PETO, Cytochrome b6-f complex subunit petO, chloroplastic, Chlamydomonas reinhardtii

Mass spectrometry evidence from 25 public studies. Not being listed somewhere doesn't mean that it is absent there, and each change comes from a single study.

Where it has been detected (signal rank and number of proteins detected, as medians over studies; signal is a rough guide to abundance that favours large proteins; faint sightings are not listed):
cultured cells [#170 of 2300 (21 studies, middle half 80 to 260)]

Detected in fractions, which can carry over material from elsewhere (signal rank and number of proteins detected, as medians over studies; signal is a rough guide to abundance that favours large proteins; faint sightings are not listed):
thylakoids, BN-PAGE gel region [#19 of 820 (1 study)]
chloroplasts, low-density membrane [#18 of 210 (1 study)]
cultured cells, thylakoids [#76 of 2200 (1 study)]
cultured cells, thylakoid membranes [#70 of 1300 (1 study)]
chloroplasts, thylakoid membranes [#46 of 380 (1 study)]
cultured cells, membranes [#240 of 1800 (1 study)]

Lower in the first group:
very low CO2 (24 h) vs high CO2, in wild type [Chlamydomonas reinhardtii CC-4349 cells grown photoautotrophically]: 1.6-fold (n=6)

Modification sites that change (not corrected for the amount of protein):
S164 phosphorylation (Q9LLC6): high light for 24 h vs normal light [Chlamydomonas reinhardtii cells grown photoautotrophically in TP medium (strains CC-124, CC-125 and CC-4375 IFT46::YFP)]: 1.7-fold lower (n=12)
T185 and/or S187 phosphorylation (Q9LLC6): PetD ΔN vs wild type [Chlamydomonas reinhardtii cells]: 8.8-fold lower (n=4)
T185 and/or S187 phosphorylation (Q9LLC6): stt7 knockout vs wild type [Chlamydomonas reinhardtii cells]: 19-fold lower (n=4)